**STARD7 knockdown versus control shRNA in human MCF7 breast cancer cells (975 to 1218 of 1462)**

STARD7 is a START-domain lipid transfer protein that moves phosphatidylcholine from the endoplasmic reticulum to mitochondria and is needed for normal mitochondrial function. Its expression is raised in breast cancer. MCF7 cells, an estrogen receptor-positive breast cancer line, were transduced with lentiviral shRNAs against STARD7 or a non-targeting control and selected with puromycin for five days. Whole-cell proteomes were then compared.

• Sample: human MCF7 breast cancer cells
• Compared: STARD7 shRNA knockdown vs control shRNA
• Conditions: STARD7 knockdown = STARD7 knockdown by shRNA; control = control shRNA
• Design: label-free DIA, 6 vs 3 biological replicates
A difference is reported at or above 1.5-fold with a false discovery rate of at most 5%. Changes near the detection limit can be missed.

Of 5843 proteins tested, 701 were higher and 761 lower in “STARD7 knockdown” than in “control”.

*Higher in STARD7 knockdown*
Gene,Accession,Description,Fold
RETREG2,Q8NC44,Reticulophagy regulator 2,1.6×
CDC37L1,Q7L3B6,Hsp90 co-chaperone Cdc37-like 1,1.6×
PPM1H,Q9ULR3,Protein phosphatase 1H,1.6×
SLAIN2,Q9P270,SLAIN motif-containing protein 2,1.6×
ARRB1,P49407,Beta-arrestin-1,1.6×
RAB4A,P20338,Ras-related protein Rab-4A,1.6×
TAP2,Q03519,Antigen peptide transporter 2,1.6×
ARHGEF7,Q14155,Rho guanine nucleotide exchange factor 7,1.6×
CRACR2B,Q8N4Y2,EF-hand calcium-binding domain-containing protein 4A,1.6×
SYNRG,Q9UMZ2,Synergin gamma,1.6×
OCRL,Q01968,Inositol polyphosphate 5-phosphatase OCRL,1.6×
ZFYVE19,Q96K21,Abscission/NoCut checkpoint regulator,1.6×
SDR39U1,Q9NRG7,Epimerase family protein SDR39U1,1.6×
NBAS,A2RRP1,NBAS subunit of NRZ tethering complex,1.6×
ARVCF,O00192,Splicing regulator ARVCF,1.6×
PMVK,Q15126,Phosphomevalonate kinase,1.6×
SIRT2,Q8IXJ6,NAD-dependent protein deacetylase sirtuin-2,1.6×
GMFB,P60983,Glia maturation factor beta,1.6×
DPCD,Q9BVM2,Protein DPCD,1.6×
RDH14,Q9HBH5,Retinol dehydrogenase 14,1.6×
TXNRD1,Q16881,"Thioredoxin reductase 1, cytoplasmic",1.6×
EPN1,Q9Y6I3,Epsin-1,1.6×
RFXAP,O00287,Regulatory factor X-associated protein,1.6×
KIF3A,Q9Y496,Kinesin-like protein KIF3A,1.6×
KIF13B,Q9NQT8,Kinesin-like protein KIF13B,1.6×
HNMT,P50135,Histamine N-methyltransferase,1.6×
SCPEP1,Q9HB40,Retinoid-inducible serine carboxypeptidase,1.6×
CAPN2,P17655,Calpain-2 catalytic subunit,1.6×
NPC2,P61916,NPC intracellular cholesterol transporter 2,1.6×
BECN1,Q14457,Beclin-1,1.6×
FUCA2,Q9BTY2,Plasma alpha-L-fucosidase,1.6×
CTSV,O60911,Cathepsin L2,1.6×
GTF2E2,P29084,Transcription initiation factor IIE subunit beta,1.6×
SPINT1,O43278,Kunitz-type protease inhibitor 1,1.6×
RNPEP,Q9H4A4,Aminopeptidase B,1.6×
ANO6,Q4KMQ2,Anoctamin-6,1.6×
PITPNA,Q00169,Phosphatidylinositol transfer protein alpha isoform,1.6×
MYH10,P35580,Myosin-10,1.6×
GAN,Q9H2C0,Gigaxonin,1.6×
MTIF3,Q9H2K0,"Translation initiation factor IF-3, mitochondrial",1.6×
APOO,Q9BUR5,MICOS complex subunit MIC26,1.6×
L3HYPDH,Q96EM0,Trans-3-hydroxy-L-proline dehydratase,1.6×
MMAA,Q8IVH4,"Methylmalonic aciduria type A protein, mitochondrial",1.6×
TBC1D17,Q9HA65,TBC1 domain family member 17,1.6×
PTPN6,P29350,Tyrosine-protein phosphatase non-receptor type 6,1.6×
HMGCL,P35914,"Hydroxymethylglutaryl-CoA lyase, mitochondrial",1.6×
COG5,Q9UP83,Conserved oligomeric Golgi complex subunit 5,1.6×
RAB11FIP5,Q9BXF6,Rab11 family-interacting protein 5,1.6×
ATP6V0A1,Q93050,V-type proton ATPase 116 kDa subunit a 1,1.6×
APTX,Q7Z2E3,Aprataxin,1.6×
STX6,O43752,Syntaxin-6,1.6×
ABHD16A,O95870,Phosphatidylserine lipase ABHD16A,1.6×
SRA1,Q9HD15,Steroid receptor RNA activator 1,1.6×
ADCY9,O60503,Adenylate cyclase type 9,1.6×
ATP6V1D,Q9Y5K8,V-type proton ATPase subunit D,1.6×
TCF25,Q9BQ70,Ribosome quality control complex subunit TCF25,1.6×
PGRMC2,O15173,Membrane-associated progesterone receptor component 2,1.6×
DNAJC3,Q13217,DnaJ homolog subfamily C member 3,1.6×
OXSR1,O95747,Serine/threonine-protein kinase OSR1,1.6×
COQ6,Q9Y2Z9,"Ubiquinone biosynthesis monooxygenase COQ6, mitochondrial",1.6×
ACYP2,P14621,Acylphosphatase-2,1.6×
PDP1,Q9P0J1,"[Pyruvate dehydrogenase [acetyl-transferring]]-phosphatase 1, mitochondrial",1.6×
CHMP6,Q96FZ7,Charged multivesicular body protein 6,1.6×
ABCG2,Q9UNQ0,Broad substrate specificity ATP-binding cassette transporter ABCG2,1.6×
NANS,Q9NR45,N-acetylneuraminate-9-phosphate synthase,1.6×
ZC3HC1,Q86WB0,Zinc finger C3HC-type protein 1,1.6×
CHD6,Q8TD26,Chromodomain-helicase-DNA-binding protein 6,1.6×
PPP1R21,Q6ZMI0,Protein phosphatase 1 regulatory subunit 21,1.6×
SHTN1,A0MZ66,Shootin-1,1.6×
AGR2,O95994,Anterior gradient protein 2 homolog,1.6×
CTSC,P53634,Dipeptidyl peptidase 1,1.6×
PHF8,Q9UPP1,Histone lysine demethylase PHF8,1.6×
MIA2,Q96PC5,Melanoma inhibitory activity protein 2,1.6×
AP3M1,Q9Y2T2,AP-3 complex subunit mu-1,1.6×
AP3B1,O00203,AP-3 complex subunit beta-1,1.6×
DCPS,Q96C86,m7GpppX diphosphatase,1.6×
HYOU1,Q9Y4L1,Hypoxia up-regulated protein 1,1.6×
FCHO2,Q0JRZ9,F-BAR domain only protein 2,1.6×
FBP2,O00757,"Fructose-1,6-bisphosphatase isozyme 2",1.6×
DPY19L3,Q6ZPD9,Protein C-mannosyl-transferase DPY19L3,1.6×
TLN2,Q9Y4G6,Talin-2,1.6×
MIPEP,Q99797,Mitochondrial intermediate peptidase,1.6×
GSTK1,Q9Y2Q3,Glutathione S-transferase kappa 1,1.6×
ADAM9,Q13443,Disintegrin and metalloproteinase domain-containing protein 9,1.6×
NSF,P46459,Vesicle-fusing ATPase,1.6×
GSS,P48637,Glutathione synthetase,1.6×
GUK1,Q16774,Guanylate kinase,1.6×
RAB25,P57735,Ras-related protein Rab-25,1.6×
ANO10,Q9NW15,Anoctamin-10,1.6×
ANXA3,P12429,Annexin A3,1.6×
ADCK1,Q86TW2,AarF domain-containing protein kinase 1,1.6×
AFAP1,Q8N556,Actin filament-associated protein 1,1.6×
SERPINB6,P35237,Serpin B6,1.6×
VTI1B,Q9UEU0,Vesicle transport through interaction with t-SNAREs homolog 1B,1.6×
MYO18A,Q92614,Unconventional myosin-XVIIIa,1.6×
LIG3,P49916,DNA ligase 3,1.6×
MYO5B,Q9ULV0,Unconventional myosin-Vb,1.6×
CDC42BPB,Q9Y5S2,Serine/threonine-protein kinase MRCK beta,1.6×
EPHA1,P21709,Ephrin type-A receptor 1,1.6×
IKBKB,O14920,Inhibitor of nuclear factor kappa-B kinase subunit beta,1.6×
COX7C,P15954,"Cytochrome c oxidase subunit 7C, mitochondrial",1.6×
PRKRIP1,Q9H875,PRKR-interacting protein 1,1.6×
SEC62,Q99442,Translocation protein SEC62,1.6×
TGFBRAP1,Q8WUH2,Transforming growth factor-beta receptor-associated protein 1,1.6×
PEX6,Q13608,Peroxisomal ATPase PEX6,1.6×
SLC25A24,Q6NUK1,Mitochondrial adenyl nucleotide antiporter SLC25A24,1.6×
CLIC4,Q9Y696,Chloride intracellular channel protein 4,1.6×
LAMTOR2,Q9Y2Q5,Ragulator complex protein LAMTOR2,1.6×
VPS16,Q9H269,Vacuolar protein sorting-associated protein 16 homolog,1.6×
HEXA,P06865,Beta-hexosaminidase subunit alpha,1.6×
KTN1,Q86UP2,Kinectin,1.6×
PLCB1,Q9NQ66,"1-phosphatidylinositol 4,5-bisphosphate phosphodiesterase beta-1",1.6×
TAP1,Q03518,Antigen peptide transporter 1,1.6×
PDHB,P11177,"Pyruvate dehydrogenase E1 component subunit beta, mitochondrial",1.6×
UBTD1,Q9HAC8,Ubiquitin domain-containing protein 1,1.6×
LMAN1,P49257,Protein ERGIC-53,1.6×
PPM1A,P35813,Protein phosphatase 1A,1.6×
UFC1,Q9Y3C8,Ubiquitin-fold modifier-conjugating enzyme 1,1.6×
ESRP1,Q6NXG1,Epithelial splicing regulatory protein 1,1.6×
CLGN,O14967,Calmegin,1.6×
CMTR1,Q8N1G2,Cap-specific mRNA (nucleoside-2'-O-)-methyltransferase 1,1.6×
GFPT1,Q06210,Glutamine--fructose-6-phosphate aminotransferase [isomerizing] 1,1.6×

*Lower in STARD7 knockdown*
Gene,Accession,Description,Fold
RXRA,P19793,Retinoic acid receptor RXR-alpha,1.7×
SIN3A,Q96ST3,Paired amphipathic helix protein Sin3a,1.7×
ARAF,P10398,Serine/threonine-protein kinase A-Raf,1.7×
CEP41,Q9BYV8,Centrosomal protein of 41 kDa,1.7×
TXNIP,Q9H3M7,Thioredoxin-interacting protein,1.7×
CGN,Q9P2M7,Cingulin,1.7×
RPS29,P62273,Small ribosomal subunit protein uS14,1.7×
COL5A1,P20908,Collagen alpha-1(V) chain,1.7×
PRRT3,Q5FWE3,Proline-rich transmembrane protein 3,1.7×
SIPA1L2,Q9P2F8,Signal-induced proliferation-associated 1-like protein 2,1.7×
FANCI,Q9NVI1,Fanconi anemia group I protein,1.7×
ABCF1,Q8NE71,ATP-binding cassette sub-family F member 1,1.7×
EIF4A1,P60842,Eukaryotic initiation factor 4A-I,1.7×
FAM32A,Q9Y421,Protein FAM32A,1.7×
SREBF1,P36956,Sterol regulatory element-binding protein 1,1.7×
SNX27,Q96L92,Sorting nexin-27,1.7×
SULF2,Q8IWU5,Extracellular sulfatase Sulf-2,1.7×
NFX1,Q12986,Transcriptional repressor NF-X1,1.7×
KMT5A,Q9NQR1,N-lysine methyltransferase KMT5A,1.7×
POLR2B,P30876,DNA-directed RNA polymerase II subunit RPB2,1.7×
HOXC13,P31276,Homeobox protein Hox-C13,1.7×
ACTL6A,O96019,Actin-like protein 6A,1.7×
TRIM16,O95361,Tripartite motif-containing protein 16,1.7×
DNAJC16,Q9Y2G8,DnaJ homolog subfamily C member 16,1.7×
CEMIP2,Q9UHN6,Cell surface hyaluronidase CEMIP2,1.7×
GNPTAB,Q3T906,N-acetylglucosamine-1-phosphotransferase subunits alpha/beta,1.7×
DNMBP,Q6XZF7,Dynamin-binding protein,1.7×
SINHCAF,Q9NP50,SIN3-HDAC complex-associated factor,1.7×
DNAJC15,Q9Y5T4,DnaJ homolog subfamily C member 15,1.7×
FZD6,O60353,Frizzled-6,1.7×
NFRKB,Q6P4R8,Nuclear factor related to kappa-B-binding protein,1.7×
ORC3,Q9UBD5,Origin recognition complex subunit 3,1.7×
DHX37,Q8IY37,Probable ATP-dependent RNA helicase DHX37,1.7×
PABPC1,P11940,Polyadenylate-binding protein 1,1.7×
EPC1,Q9H2F5,Enhancer of polycomb homolog 1,1.7×
SLC4A7,Q9Y6M7,Sodium bicarbonate cotransporter 3,1.7×
KIF14,Q15058,Kinesin-like protein KIF14,1.7×
PRORP,O15091,Mitochondrial ribonuclease P catalytic subunit,1.7×
EHD2,Q9NZN4,EH domain-containing protein 2,1.7×
HAT1,O14929,Histone acetyltransferase type B catalytic subunit,1.7×
DNMT1,P26358,DNA (cytosine-5)-methyltransferase 1,1.7×
RERE,Q9P2R6,Arginine-glutamic acid dipeptide repeats protein,1.7×
NOP16,Q9Y3C1,Nucleolar protein 16,1.7×
TPP2,P29144,Tripeptidyl-peptidase 2,1.7×
CASZ1,Q86V15,Zinc finger protein castor homolog 1,1.7×
SYTL5,Q8TDW5,Synaptotagmin-like protein 5,1.7×
TPBG,Q13641,Trophoblast glycoprotein,1.7×
ZFYVE16,Q7Z3T8,Zinc finger FYVE domain-containing protein 16,1.7×
ARL14EP,Q8N8R7,ARL14 effector protein,1.7×
UNC13D,Q70J99,Protein unc-13 homolog D,1.7×
CORO1A,P31146,Coronin-1A,1.7×
PHC2,Q8IXK0,Polyhomeotic-like protein 2,1.7×
ECE1,P42892,Endothelin-converting enzyme 1,1.7×
CEP192,Q8TEP8,Centrosomal protein of 192 kDa,1.7×
CENPT,Q96BT3,Centromere protein T,1.7×
ECD,O95905,Protein ecdysoneless homolog,1.7×
TFAM,Q00059,"Transcription factor A, mitochondrial",1.7×
KDM3B,Q7LBC6,Lysine-specific demethylase 3B,1.7×
TIMM23,O14925,Mitochondrial import inner membrane translocase subunit Tim23,1.7×
BAG2,O95816,BAG family molecular chaperone regulator 2,1.7×
UBR5,O95071,E3 ubiquitin-protein ligase UBR5,1.7×
SEC23B,Q15437,Protein transport protein Sec23B,1.7×
NEU1,Q99519,Sialidase-1,1.7×
DAXX,Q9UER7,Death domain-associated protein 6,1.7×
RPS19,P39019,Small ribosomal subunit protein eS19,1.7×
URB2,Q14146,Unhealthy ribosome biogenesis protein 2 homolog,1.7×
RPS25,P62851,Small ribosomal subunit protein eS25,1.7×
TARBP2,Q15633,RISC-loading complex subunit TARBP2,1.7×
AGMAT,Q9BSE5,"Guanidino acid hydrolase, mitochondrial",1.7×
DCP1A,Q9NPI6,mRNA-decapping enzyme 1A,1.7×
DLGAP4,Q9Y2H0,Disks large-associated protein 4,1.7×
NOA1,Q8NC60,Nitric oxide-associated protein 1,1.7×
OCIAD2,Q56VL3,OCIA domain-containing protein 2,1.7×
RIOK1,Q9BRS2,Serine/threonine-protein kinase RIO1,1.7×
RPS23,P62266,Small ribosomal subunit protein uS12,1.7×
DPYSL5,Q9BPU6,Dihydropyrimidinase-related protein 5,1.6×
NCAPG,Q9BPX3,Condensin complex subunit 3,1.6×
AHR,P35869,Aryl hydrocarbon receptor,1.6×
RPRD1B,Q9NQG5,Regulation of nuclear pre-mRNA domain-containing protein 1B,1.6×
NACC1,Q96RE7,Nucleus accumbens-associated protein 1,1.6×
TP53I11,O14683,Tumor protein p53-inducible protein 11,1.6×
TPD52L1,Q16890,Tumor protein D53,1.6×
FIZ1,Q96SL8,Flt3-interacting zinc finger protein 1,1.6×
HCFC1,P51610,Host cell factor 1,1.6×
CHMP7,Q8WUX9,Charged multivesicular body protein 7,1.6×
RPS15,P62841,Small ribosomal subunit protein uS19,1.6×
PPP4C,P60510,Serine/threonine-protein phosphatase 4 catalytic subunit,1.6×
GULP1,Q9UBP9,PTB domain-containing engulfment adapter protein 1,1.6×
CXXC5,Q7LFL8,CXXC-type zinc finger protein 5,1.6×
PYGL,P06737,"Glycogen phosphorylase, liver form",1.6×
FARP2,O94887,"FERM, ARHGEF and pleckstrin domain-containing protein 2",1.6×
ANKRD39,Q53RE8,Ankyrin repeat domain-containing protein 39,1.6×
FOSL2,P15408,Fos-related antigen 2,1.6×
CCDC86,Q9H6F5,Coiled-coil domain-containing protein 86,1.6×
RLF,Q13129,Zinc finger protein Rlf,1.6×
TRRAP,Q9Y4A5,Transformation/transcription domain-associated protein,1.6×
SCAP,Q12770,Sterol regulatory element-binding protein cleavage-activating protein,1.6×
PDZD11,Q5EBL8,PDZ domain-containing protein 11,1.6×
PES1,O00541,Pescadillo homolog,1.6×
LGALS3,P17931,Galectin-3,1.6×
PROSER2,Q86WR7,Proline and serine-rich protein 2,1.6×
TYW1,Q9NV66,S-adenosyl-L-methionine-dependent tRNA 4-demethylwyosine synthase TYW1,1.6×
ZMYM3,Q14202,Zinc finger MYM-type protein 3,1.6×
SLC25A30,Q5SVS4,Kidney mitochondrial carrier protein 1,1.6×
DNMT3A,Q9Y6K1,DNA (cytosine-5)-methyltransferase 3A,1.6×
MTFR1L,Q9H019,Mitochondrial fission regulator 1-like,1.6×
FRK,P42685,Tyrosine-protein kinase FRK,1.6×
SLC30A1,Q9Y6M5,Proton-coupled zinc antiporter SLC30A1,1.6×
HES1,Q14469,Transcription factor HES-1,1.6×
PABPC4,Q13310,Polyadenylate-binding protein 4,1.6×
CCDC6,Q16204,Coiled-coil domain-containing protein 6,1.6×
MAN1A1,P33908,"Mannosyl-oligosaccharide 1,2-alpha-mannosidase IA",1.6×
IRF2BP2,Q7Z5L9,Interferon regulatory factor 2-binding protein 2,1.6×
DUS3L,Q96G46,tRNA-dihydrouridine(47) synthase [NAD(P)(+)]-like,1.6×
WDR74,Q6RFH5,WD repeat-containing protein 74,1.6×
EXOC6,Q8TAG9,Exocyst complex component 6,1.6×
LOXL1,Q08397,Lysyl oxidase homolog 1,1.6×
FGFRL1,Q8N441,Fibroblast growth factor receptor-like 1,1.6×
ATP5MJ,P56378,"ATP synthase F(0) complex subunit j, mitochondrial",1.6×
NHSL1,Q5SYE7,NHS-like protein 1,1.6×
ORC5,O43913,Origin recognition complex subunit 5,1.6×
DNLZ,Q5SXM8,DNL-type zinc finger protein,1.6×